Proteome of human cerebrospinal fluid from non-Alzheimer's memory-clinic controls (rows 1–409 of 1638)

Cerebrospinal fluid was collected by lumbar puncture from people assessed at a clinic for cognitive decline and dementia. These individuals showed no signs of Alzheimer's disease but had other neurological conditions, metabolic diseases or substance abuse. Proteins were digested without depleting the abundant ones and measured by label-free data-independent acquisition mass spectrometry.

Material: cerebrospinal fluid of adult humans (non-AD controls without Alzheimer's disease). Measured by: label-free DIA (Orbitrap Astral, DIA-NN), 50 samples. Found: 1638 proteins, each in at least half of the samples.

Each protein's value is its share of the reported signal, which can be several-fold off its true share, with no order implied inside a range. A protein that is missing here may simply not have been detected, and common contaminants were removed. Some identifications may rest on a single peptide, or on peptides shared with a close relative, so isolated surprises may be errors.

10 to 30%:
ALB (Albumin) [P02768].

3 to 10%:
CST3 (Cystatin-C) [P01034]; IGHG1 (Immunoglobulin heavy constant gamma 1) [P01857]; IGHG3 (Immunoglobulin heavy constant gamma 3) [P01860]; PTGDS (Prostaglandin-H2 D-isomerase) [P41222]; SERPINA1 (Alpha-1-antitrypsin) [P01009]; TF (Serotransferrin) [P02787].

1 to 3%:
APOA1 (Apolipoprotein A-I) [P02647]; APOD (Apolipoprotein D) [P05090]; APOE (Apolipoprotein E) [P02649]; CLU (Clusterin) [P10909]; HP (Haptoglobin) [P00738]; HPX (Hemopexin) [P02790]; IGHG2 (Immunoglobulin heavy constant gamma 2) [P01859]; IGKC (Immunoglobulin kappa constant) [P01834]; IGLL5 (Immunoglobulin lambda-like polypeptide 5) [B9A064]; ORM2 (Alpha-1-acid glycoprotein 2) [P19652]; TTR (Transthyretin) [P02766].

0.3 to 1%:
A1BG (Alpha-1B-glycoprotein) [P04217]; A2M (Alpha-2-macroglobulin) [P01023]; AGT (Angiotensinogen) [P01019]; AHSG (Alpha-2-HS-glycoprotein) [P02765]; APLP1 (Amyloid beta precursor like protein 1) [P51693]; APOA2 (Apolipoprotein A-II) [P02652]; B2M (Beta-2-microglobulin) [P61769]; C3 (Complement C3) [P01024]; C4B (Complement C4-B) [P0C0L5]; DKK3 (Dickkopf-related protein 3) [Q9UBP4]; FBLN1 (Fibulin-1) [P23142]; GC (Vitamin D-binding protein) [P02774]; GSN (Gelsolin) [P06396]; IGHA1 (Immunoglobulin heavy constant alpha 1) [P01876]; IGHG4 (Immunoglobulin heavy constant gamma 4) [P01861]; IGKV3-20 (Immunoglobulin kappa variable 3-20) [P01619]; IGKV3-7 (Probable non-functional immunoglobulin kappa variable 3-7) [A0A075B6H7]; IGLC3 (Immunoglobulin lambda constant 3) [P0DOY3]; KLK6 (Kallikrein-6) [Q92876]; ORM1 (Alpha-1-acid glycoprotein 1) [P02763]; PSAP (Prosaposin) [P07602]; SERPINA3 (Alpha-1-antichymotrypsin) [P01011]; SERPING1 (Plasma protease C1 inhibitor) [P05155].

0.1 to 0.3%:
AFM (Afamin) [P43652]; AMBP (Protein AMBP) [P02760]; APOA4 (Apolipoprotein A-IV) [P06727]; APOH (Beta-2-glycoprotein 1) [P02749]; APP (Amyloid-beta precursor protein) [P05067]; AZGP1 (Zinc-alpha-2-glycoprotein) [P25311]; B4GAT1 (Beta-1,4-glucuronyltransferase 1) [O43505]; BCAN (Brevican core protein) [Q96GW7]; C1QC (Complement C1q subcomponent subunit C) [P02747]; C1S (Complement C1s subcomponent) [P09871]; C4A (Complement C4-A) [P0C0L4]; C7 (Complement component C7) [P10643]; C9 (Complement component C9) [P02748]; CD44 (CD44 antigen) [P16070]; CD59 (CD59 glycoprotein) [P13987]; CDC5L (Cell division cycle 5-like protein) [Q99459]; CFB (Complement factor B) [P00751]; CFH (Complement factor H) [P08603]; CHGA (Chromogranin-A) [P10645]; CHGB (Secretogranin-1) [P05060]; CHI3L1 (Chitinase-3-like protein 1) [P36222]; CHL1 (Neural cell adhesion molecule L1-like protein) [O00533]; CLEC3B (Tetranectin) [P05452]; CLSTN1 (Calsyntenin-1) [O94985].
CNDP1 (Beta-Ala-His dipeptidase) [Q96KN2]; CNTN1 (Contactin-1) [Q12860]; CP (Ceruloplasmin) [P00450]; CPE (Carboxypeptidase E) [P16870]; DLST (Dihydrolipoyllysine-residue succinyltransferase component of 2-oxoglutarate dehydrogenase complex, mitochondrial) [P36957]; ECM1 (Extracellular matrix protein 1) [Q16610]; EFEMP1 (EGF-containing fibulin-like extracellular matrix protein 1) [Q12805]; ENPP2 (Autotaxin) [Q13822]; ERFL (ETS domain-containing transcription factor ERF-like) [A0A1W2PQ73]; FCGBP (IgGFc-binding protein) [Q9Y6R7]; FN1 (Fibronectin) [P02751]; GM2A (Ganglioside GM2 activator) [P17900]; HBB (Hemoglobin subunit beta) [P68871]; HRG (Histidine-rich glycoprotein) [P04196]; IGFBP6 (Insulin-like growth factor-binding protein 6) [P24592]; IGFBP7 (Insulin-like growth factor-binding protein 7) [Q16270]; IGHV3-7 (Immunoglobulin heavy variable 3-7) [P01780]; IGHV3-72 (Immunoglobulin heavy variable 3-72) [A0A0B4J1Y9]; IGHV3OR16-12 (Immunoglobulin heavy variable 3/OR16-12 (non-functional)) [A0A075B7B8]; IGKV2-28/IGKV2D-28 (Immunoglobulin kappa variable 2-28) [A0A075B6P5]; IGKV3D-11/IGKV3-11 (Immunoglobulin kappa variable 3D-11) [A0A0A0MRZ8]; IGKV3D-20 (Immunoglobulin kappa variable 3D-20) [A0A0C4DH25]; IGKV4-1 (Immunoglobulin kappa variable 4-1) [P06312]; KNG1 (Kininogen-1) [P01042].
LAMP2 (Lysosome-associated membrane glycoprotein 2) [P13473]; LGALS3BP (Galectin-3-binding protein) [Q08380]; LRG1 (Leucine-rich alpha-2-glycoprotein) [P02750]; LSAMP (Limbic system-associated membrane protein) [Q13449]; LYNX1 (Ly-6/neurotoxin-like protein 1) [P0DP58]; NBL1 (Neuroblastoma suppressor of tumorigenicity 1) [P41271]; NCAM1 (Neural cell adhesion molecule 1) [P13591]; NCAN (Neurocan core protein) [O14594]; NELL2 (Protein kinase C-binding protein NELL2) [Q99435]; NPC2 (NPC intracellular cholesterol transporter 2) [P61916]; NPTXR (Neuronal pentraxin receptor) [O95502]; NRCAM (Neuronal cell adhesion molecule) [Q92823]; OGN (Mimecan) [P20774]; PCOLCE (Procollagen C-endopeptidase enhancer 1) [Q15113]; PCSK1N (ProSAAS) [Q9UHG2]; PRNP (Major prion protein) [P04156]; RBP4 (Retinol-binding protein 4) [P02753]; RNASE1 (Ribonuclease pancreatic) [P07998]; SCG2 (Secretogranin-2) [P13521]; SCG3 (Secretogranin-3) [Q8WXD2]; SCRG1 (Scrapie-responsive protein 1) [O75711]; SERPINC1 (Antithrombin-III) [P01008]; SERPIND1 (Heparin cofactor 2) [P05546]; SERPINF1 (Pigment epithelium-derived factor) [P36955].
SOD3 (Extracellular superoxide dismutase [Cu-Zn]) [P08294]; SPARCL1 (SPARC-like protein 1) [Q14515]; SPP1 (Osteopontin) [P10451]; THY1 (Thy-1 membrane glycoprotein) [P04216]; UBB/UBC (Polyubiquitin-B) [P0CG47]; VGF (Neurosecretory protein VGF) [O15240]; VTN (Vitronectin) [P04004].

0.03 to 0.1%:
A0A0G2JRQ6 (Ig-like domain-containing protein); ACAN (Aggrecan core protein) [P16112]; ACTB (Actin, cytoplasmic 1) [P60709]; ADAM22 (Disintegrin and metalloproteinase domain-containing protein 22) [Q9P0K1]; ADGRB2 (Adhesion G protein-coupled receptor B2) [O60241]; ADGRL1 (Adhesion G protein-coupled receptor L1) [O94910]; AGRN (Agrin) [O00468]; APLP2 (Amyloid beta precursor like protein 2) [Q06481]; APOB (Apolipoprotein B-100) [P04114]; APOC3 (Apolipoprotein C-III) [P02656]; ATP5F1A (ATP synthase F(1) complex subunit alpha, mitochondrial) [P25705]; ATP6AP1 (V-type proton ATPase subunit S1) [Q15904]; BTD (Biotinidase) [P43251]; C16orf89 (UPF0764 protein C16orf89) [Q6UX73]; C1QA (Complement C1q subcomponent subunit A) [P02745]; C1QB (Complement C1q subcomponent subunit B) [P02746]; C1R (Complement C1r subcomponent) [P00736]; C2 (Complement C2) [P06681]; CADM1 (Cell adhesion molecule 1) [Q9BY67]; CADM3 (Cell adhesion molecule 3) [Q8N126].
CADM4 (Cell adhesion molecule 4) [Q8NFZ8]; CD14 (Monocyte differentiation antigen CD14) [P08571]; CDH13 (Cadherin-13) [P55290]; CDH2 (Cadherin-2) [P19022]; CFD (Complement factor D) [P00746]; CFI (Complement factor I) [P05156]; CNTN2 (Contactin-2) [Q02246]; COL18A1 (Collagen alpha-1(XVIII) chain) [P39060]; COL6A1 (Collagen alpha-1(VI) chain) [P12109]; CPQ (Carboxypeptidase Q) [Q9Y646]; CRTAC1 (Cartilage acidic protein 1) [Q9NQ79]; CSF1R (Macrophage colony-stimulating factor 1 receptor) [P07333]; CTSB (Cathepsin B) [P07858]; CTSD (Cathepsin D) [P07339]; CUTA (Protein CutA) [O60888]; DAG1 (Dystroglycan 1) [Q14118]; DCN (Decorin) [P07585]; DSP (Desmoplakin) [P15924]; ENDOD1 (Endonuclease domain-containing 1 protein) [O94919]; EPHA4 (Ephrin type-A receptor 4) [P54764].
F12 (Coagulation factor XII) [P00748]; F2 (Prothrombin) [P00734]; FAM3C (Protein FAM3C) [Q92520]; FBLN5 (Fibulin-5) [Q9UBX5]; FGA (Fibrinogen alpha chain) [P02671]; FGB (Fibrinogen beta chain) [P02675]; FGG (Fibrinogen gamma chain) [P02679]; FMOD (Fibromodulin) [Q06828]; FRMPD1 (FERM and PDZ domain-containing protein 1) [Q5SYB0]; GPR37L1 (G-protein coupled receptor 37-like 1) [O60883]; GPX3 (Glutathione peroxidase 3) [P22352]; HAL (Histidine ammonia-lyase) [P42357]; HBA1 (Hemoglobin subunit alpha) [P69905]; HEXB (Beta-hexosaminidase subunit beta) [P07686]; HLF (Hepatic leukemia factor) [Q16534]; ICOSLG (ICOS ligand) [O75144]; IDS (Iduronate 2-sulfatase) [P22304]; IGF2 (Insulin-like growth factor 2) [P01344]; IGFBP2 (Insulin-like growth factor-binding protein 2) [P18065]; IGFBP4 (Insulin-like growth factor-binding protein 4) [P22692].
IGHA2 (Immunoglobulin heavy constant alpha 2) [P01877]; IGHM (Immunoglobulin heavy constant mu) [P01871]; IGHV1-18 (Immunoglobulin heavy variable 1-18) [A0A0C4DH31]; IGHV1-69 (Immunoglobulin heavy variable 1-69) [P01742]; IGHV1OR15-1 (Immunoglobulin heavy variable 1/OR15-1 (non-functional)) [A0A075B7D0]; IGHV3-30/IGHV3-30-5 (Immunoglobulin heavy variable 3-30) [P01768]; IGHV3-74 (Immunoglobulin heavy variable 3-74) [A0A0B4J1X5]; IGHV4-34 (Immunoglobulin heavy variable 4-34) [P06331]; IGHV6-1 (Immunoglobulin heavy variable 6-1) [A0A0B4J1U7]; IGKV1-12/IGKV1D-12 (Immunoglobulin kappa variable 1-12) [A0A0C4DH73]; IGKV1-5 (Immunoglobulin kappa variable 1-5) [P01602]; IGKV2-30 (Immunoglobulin kappa variable 2-30) [P06310]; IGLV1-47 (Immunoglobulin lambda variable 1-47) [P01700]; IGLV3-21 (Immunoglobulin lambda variable 3-21) [P80748]; IGLV3-25 (Immunoglobulin lambda variable 3-25) [P01717]; IGLV7-46 (Immunoglobulin lambda variable 7-46) [A0A075B6I9]; IGSF8 (Immunoglobulin superfamily member 8) [Q969P0]; IL6ST (Interleukin-6 receptor subunit beta) [P40189]; ISLR (Immunoglobulin superfamily containing leucine-rich repeat protein) [O14498]; ITIH1 (Inter-alpha-trypsin inhibitor heavy chain H1) [P19827].
ITIH2 (Inter-alpha-trypsin inhibitor heavy chain H2) [P19823]; ITIH4 (Inter-alpha-trypsin inhibitor heavy chain H4) [Q14624]; LCAT (Phosphatidylcholine-sterol acyltransferase) [P04180]; LDHB (L-lactate dehydrogenase B chain) [P07195]; LMAN2 (Vesicular integral-membrane protein VIP36) [Q12907]; LUM (Lumican) [P51884]; LYVE1 (Lymphatic vessel endothelial hyaluronic acid receptor 1) [Q9Y5Y7]; LYZ (Lysozyme C) [P61626]; MCAM (Cell surface glycoprotein MUC18) [P43121]; MFAP4 (Microfibril-associated glycoprotein 4) [P55083]; MGP (Matrix Gla protein) [P08493]; NCAM2 (Neural cell adhesion molecule 2) [O15394]; NEGR1 (Neuronal growth regulator 1) [Q7Z3B1]; NPTX1 (Neuronal pentraxin-1) [Q15818]; NRXN2 (Neurexin-2) [Q9P2S2]; NRXN3 (Neurexin-3) [Q9Y4C0]; NTM (Neurotrimin) [Q9P121]; OMD (Osteomodulin) [Q99983]; OMG (Oligodendrocyte-myelin glycoprotein) [P23515]; OPCML (Opioid-binding protein/cell adhesion molecule) [Q14982].
PAM (Peptidyl-glycine alpha-amidating monooxygenase) [P19021]; PCSK1 (Neuroendocrine convertase 1) [P29120]; PEBP1 (Phosphatidylethanolamine-binding protein 1) [P30086]; PEBP4 (Phosphatidylethanolamine-binding protein 4) [Q96S96]; PENK (Proenkephalin-A) [P01210]; PGLYRP2 (N-acetylmuramoyl-L-alanine amidase) [Q96PD5]; PKM (Pyruvate kinase PKM) [P14618]; PLG (Plasminogen) [P00747]; PLTP (Phospholipid transfer protein) [P55058]; PLXDC2 (Plexin domain-containing protein 2) [Q6UX71]; PROS1 (Vitamin K-dependent protein S) [P07225]; PRRC2B (Protein PRRC2B) [Q5JSZ5]; PRRT3 (Proline-rich transmembrane protein 3) [Q5FWE3]; PTPRD (Receptor-type tyrosine-protein phosphatase delta) [P23468]; PTPRZ1 (Receptor-type tyrosine-protein phosphatase zeta) [P23471]; RARRES2 (Retinoic acid receptor responder protein 2) [Q99969]; RELN (Reelin) [P78509]; RERE (Arginine-glutamic acid dipeptide repeats protein) [Q9P2R6]; ROBO1 (Roundabout homolog 1) [Q9Y6N7]; SCG5 (Neuroendocrine protein 7B2) [P05408].
SELENOP (Selenoprotein P) [P49908]; SEMA7A (Semaphorin-7A) [O75326]; SERPINA4 (Kallistatin) [P29622]; SERPINA6 (Corticosteroid-binding globulin) [P08185]; SERPINA7 (Thyroxine-binding globulin) [P05543]; SERPINF2 (Alpha-2-antiplasmin) [P08697]; SERPINI1 (Neuroserpin) [Q99574]; SHISA5 (Protein shisa-5) [Q8N114]; SHMT1 (Serine hydroxymethyltransferase, cytosolic) [P34896]; SIRPA (Tyrosine-protein phosphatase non-receptor type substrate 1) [P78324]; SLIT1 (Slit homolog 1 protein) [O75093]; SOD1 (Superoxide dismutase [Cu-Zn]) [P00441]; SPARC (SPARC) [P09486]; TGFBI (Transforming growth factor-beta-induced protein ig-h3) [Q15582]; TIMP1 (Metalloproteinase inhibitor 1) [P01033]; UVSSA (UV-stimulated scaffold protein A) [Q2YD98]; VCAN (Versican core protein) [P13611]; WDHD1 (WD repeat and HMG-box DNA-binding protein 1) [O75717]; WFIKKN2 (WAP, Kazal, immunoglobulin, Kunitz and NTR domain-containing protein 2) [Q8TEU8]; YIPF3 (Protein YIPF3) [Q9GZM5].
ZNF518A (Zinc finger protein 518A) [Q6AHZ1]; ZNFX1 (NFX1-type zinc finger-containing protein 1) [Q9P2E3].

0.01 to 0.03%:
A2ML1 (Alpha-2-macroglobulin-like protein 1) [A8K2U0]; AGA (N(4)-(beta-N-acetylglucosaminyl)-L-asparaginase) [P20933]; ALCAM (CD166 antigen) [Q13740]; ALDOA (Fructose-bisphosphate aldolase A) [P04075]; ALDOC (Fructose-bisphosphate aldolase C) [P09972]; APOC1 (Apolipoprotein C-I) [P02654]; APOM (Apolipoprotein M) [O95445]; ART3 (Ecto-ADP-ribosyltransferase 3) [Q13508]; ATRN (Attractin) [O75882]; AXL (Tyrosine-protein kinase receptor UFO) [P30530]; BPNT2 (Golgi-resident adenosine 3',5'-bisphosphate 3'-phosphatase) [Q9NX62]; C1RL (Complement C1r subcomponent-like protein) [Q9NZP8]; C5 (Complement C5) [P01031]; C6 (Complement component C6) [P13671]; C8A (Complement component C8 alpha chain) [P07357]; CACNA2D1 (Voltage-dependent calcium channel subunit alpha-2/delta-1) [P54289]; CADM2 (Cell adhesion molecule 2) [Q8N3J6]; CALB1 (Calbindin) [P05937]; CALM1/CALM2/CALM3 (Calmodulin-1) [P0DP23]; CALR (Calreticulin) [P27797]; CANT1 (Soluble calcium-activated nucleotidase 1) [Q8WVQ1]; CCN3 (CCN family member 3) [P48745]; CD55 (Complement decay-accelerating factor) [P08174]; CELSR2 (Cadherin EGF LAG seven-pass G-type receptor 2) [Q9HCU4]; CFHR2 (Complement factor H-related protein 2) [P36980]; CGREF1 (Cell growth regulator with EF hand domain protein 1) [Q99674]; CHRAC1 (Chromatin accessibility complex protein 1) [Q9NRG0]; CNTNAP4 (Contactin-associated protein-like 4) [Q9C0A0]; COL1A1 (Collagen alpha-1(I) chain) [P02452]; COL1A2 (Collagen alpha-2(I) chain) [P08123].
COL6A3 (Collagen alpha-3(VI) chain) [P12111]; COMP (Cartilage oligomeric matrix protein) [P49747]; CPB2 (Carboxypeptidase B2) [Q96IY4]; CSF1 (Macrophage colony-stimulating factor 1) [P09603]; CSPG5 (Chondroitin sulfate proteoglycan 5) [O95196]; CTBS (Di-N-acetylchitobiase) [Q01459]; CTSC (Dipeptidyl peptidase 1) [P53634]; CTSH (Pro-cathepsin H) [P09668]; CTSL (Procathepsin L) [P07711]; CYB5R3 (NADH-cytochrome b5 reductase 3) [P00387]; CYCS (Cytochrome c) [P99999]; DPP7 (Dipeptidyl peptidase 2) [Q9UHL4]; ECM2 (Extracellular matrix protein 2) [O94769]; EFNA1 (Ephrin-A1) [P20827]; F10 (Coagulation factor X) [P00742]; F5 (Coagulation factor V) [P12259]; FABP5 (Fatty acid-binding protein 5) [Q01469]; FAT2 (Protocadherin Fat 2) [Q9NYQ8]; FGFR1 (Fibroblast growth factor receptor 1) [P11362]; FGFR2 (Fibroblast growth factor receptor 2) [P21802]; FRZB (Secreted frizzled-related protein 3) [Q92765]; FSTL1 (Follistatin-related protein 1) [Q12841]; GAPDH (Glyceraldehyde-3-phosphate dehydrogenase) [P04406]; GGH (Gamma-glutamyl hydrolase) [Q92820]; GNPTG (N-acetylglucosamine-1-phosphotransferase subunit gamma) [Q9UJJ9]; GOT1 (Aspartate aminotransferase, cytoplasmic) [P17174]; GPR37 (Prosaposin receptor GPR37) [O15354]; HSPA5 (Endoplasmic reticulum chaperone BiP) [P11021]; HSPG2 (Basement membrane-specific heparan sulfate proteoglycan core protein) [P98160]; IGHV2-26 (Immunoglobulin heavy variable 2-26) [A0A0B4J1V2].
IGHV2-70D (Immunoglobulin heavy variable 2-70D) [A0A0C4DH43]; IGHV3-15 (Immunoglobulin heavy variable 3-15) [A0A0B4J1V0]; IGHV3-35 (Probable non-functional immunoglobulin heavy variable 3-35) [A0A0C4DH35]; IGHV3-49 (Immunoglobulin heavy variable 3-49) [A0A0A0MS15]; IGHV3-64D (Immunoglobulin heavy variable 3-64D) [A0A0J9YX35]; IGHV3-9 (Immunoglobulin heavy variable 3-9) [P01782]; IGHV4-28 (Immunoglobulin heavy variable 4-28) [A0A0C4DH34]; IGHV5-10-1 (Immunoglobulin heavy variable 5-10-1) [A0A0J9YXX1]; IGHV5-51 (Immunoglobulin heavy variable 5-51) [A0A0C4DH38]; IGKV1-27 (Immunoglobulin kappa variable 1-27) [A0A075B6S5]; IGKV1D-33/IGKV1-33 (Immunoglobulin kappa variable 1D-33) [P01593]; IGKV2-24 (Immunoglobulin kappa variable 2-24) [A0A0C4DH68]; IGKV3D-15 (Immunoglobulin kappa variable 3D-15) [A0A087WSY6]; IGLV1-51 (Immunoglobulin lambda variable 1-51) [P01701]; IGLV2-8 (Immunoglobulin lambda variable 2-8) [P01709]; IGLV3-19 (Immunoglobulin lambda variable 3-19) [P01714]; IGLV8-61 (Immunoglobulin lambda variable 8-61) [A0A075B6I0]; INAFM2 (Putative transmembrane protein INAFM2) [P0DMQ5]; ITIH5 (Inter-alpha-trypsin inhibitor heavy chain H5) [Q86UX2]; JCHAIN (Immunoglobulin J chain) [P01591]; LGALS1 (Galectin-1) [P09382]; LRP1 (Prolow-density lipoprotein receptor-related protein 1) [Q07954]; LRRC4B (Leucine-rich repeat-containing protein 4B) [Q9NT99]; LTBP4 (Latent-transforming growth factor beta-binding protein 4) [Q8N2S1]; LTF (Lactotransferrin) [P02788]; LY6H (Lymphocyte antigen 6H) [O94772]; MAN2B2 (Epididymis-specific alpha-mannosidase) [Q9Y2E5]; MDH1 (Malate dehydrogenase, cytoplasmic) [P40925]; MEGF10 (Multiple epidermal growth factor-like domains protein 10) [Q96KG7]; MEGF8 (Multiple epidermal growth factor-like domains protein 8) [Q7Z7M0].
MIF (Macrophage migration inhibitory factor) [P14174]; MMP2 (72 kDa type IV collagenase) [P08253]; MOG (Myelin-oligodendrocyte glycoprotein) [Q16653]; NECTIN1 (Nectin-1) [Q15223]; NEO1 (Neogenin) [Q92859]; NFASC (Neurofascin) [O94856]; NICOL1 (NELL2-interacting cell ontogeny regulator 1) [Q5BLP8]; NRXN1 (Neurexin-1) [Q9ULB1]; NUCB1 (Nucleobindin-1) [Q02818]; OAF (Out at first protein homolog) [Q86UD1]; OLFML3 (Olfactomedin-like protein 3) [Q9NRN5]; PDE4DIP (Myomegalin) [Q5VU43]; PDGFB (Platelet-derived growth factor subunit B) [P01127]; PIANP (PILR alpha-associated neural protein) [Q8IYJ0]; PIK3IP1 (Phosphoinositide-3-kinase-interacting protein 1) [Q96FE7]; PIWIL3 (Piwi-like protein 3) [Q7Z3Z3]; PLD3 (5'-3' exonuclease PLD3) [Q8IV08]; PLXNB2 (Plexin-B2) [O15031]; POMGNT1 (Protein O-linked-mannose beta-1,2-N-acetylglucosaminyltransferase 1) [Q8WZA1]; PON1 (Serum paraoxonase/arylesterase 1) [P27169]; PPIA (Peptidyl-prolyl cis-trans isomerase A) [P62937]; PPIB (Peptidyl-prolyl cis-trans isomerase B) [P23284]; PPL (Periplakin) [O60437]; PRDX1 (Peroxiredoxin-1) [Q06830]; PRDX2 (Peroxiredoxin-2) [P32119]; PTPRF (Receptor-type tyrosine-protein phosphatase F) [P10586]; PTPRN (Receptor-type tyrosine-protein phosphatase-like N) [Q16849]; PTPRS (Receptor-type tyrosine-protein phosphatase S) [Q13332]; PVALB (Parvalbumin alpha) [P20472]; QPCT (Glutaminyl-peptide cyclotransferase) [Q16769].
QSOX1 (Sulfhydryl oxidase 1) [O00391]; RGMA (Repulsive guidance molecule A) [Q96B86]; RGMB (Repulsive guidance molecule B) [Q6NW40]; RNASE6 (Ribonuclease K6) [Q93091]; RNASET2 (Ribonuclease T2) [O00584]; RTN4RL2 (Reticulon-4 receptor-like 2) [Q86UN3]; SAA4 (Serum amyloid A-4 protein) [P35542]; SERPINA5 (Plasma serine protease inhibitor) [P05154]; SEZ6 (Seizure protein 6 homolog) [Q53EL9]; SEZ6L (Seizure 6-like protein) [Q9BYH1]; SEZ6L2 (Seizure 6-like protein 2) [Q6UXD5]; SHISA6 (Protein shisa-6) [Q6ZSJ9]; SLITRK1 (SLIT and NTRK-like protein 1) [Q96PX8]; SPON1 (Spondin-1) [Q9HCB6]; SRSF6 (Serine/arginine-rich splicing factor 6) [Q13247]; SULF2 (Extracellular sulfatase Sulf-2) [Q8IWU5]; SUSD5 (Sushi domain-containing protein 5) [O60279]; TIMP2 (Metalloproteinase inhibitor 2) [P16035]; TMSB4X (Thymosin beta-4) [P62328]; TNFRSF21 (Tumor necrosis factor receptor superfamily member 21) [O75509]; TPI1 (Triosephosphate isomerase) [P60174]; TPP1 (Tripeptidyl-peptidase 1) [O14773]; TTN (Titin) [Q8WZ42]; TXN (Thioredoxin) [P10599]; VSIG4 (V-set and immunoglobulin domain-containing protein 4) [Q9Y279]; WFDC1 (WAP four-disulfide core domain protein 1) [Q9HC57]; YWHAZ (14-3-3 protein zeta/delta) [P63104].

Because abundant proteins were not depleted, the top of the list is dominated by proteins that enter the fluid from blood, such as albumin, transferrin, immunoglobulins and alpha-1-antitrypsin. Alongside them are proteins made largely within the brain and its barriers: cystatin C, prostaglandin-H2 D-isomerase (beta-trace protein), apolipoprotein E, clusterin and transthyretin. Neuronal proteins such as APLP1, contactin-1 and secretogranin-1 also appear near the top, as does kallikrein-6, which in the brain comes mainly from oligodendrocytes.